== TG 16:0_14:0_16:0 ==

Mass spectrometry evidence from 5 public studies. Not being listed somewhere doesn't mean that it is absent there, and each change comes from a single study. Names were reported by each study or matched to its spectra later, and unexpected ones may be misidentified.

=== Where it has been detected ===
dorsolateral prefrontal cortex (Homo sapiens) — 1 study
adipocyte spheroids (Homo sapiens) — 1 study
liver (Mus musculus) — 1 study
lung (Mus musculus) — 1 study
lung (Mus musculus with Mycobacterium tuberculosis) — 1 study
bone marrow-derived macrophages (Mus musculus) — 1 study

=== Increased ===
bone marrow-derived macrophages from mice; LPS plus IFNγ vs untreated: 11-fold (n=4)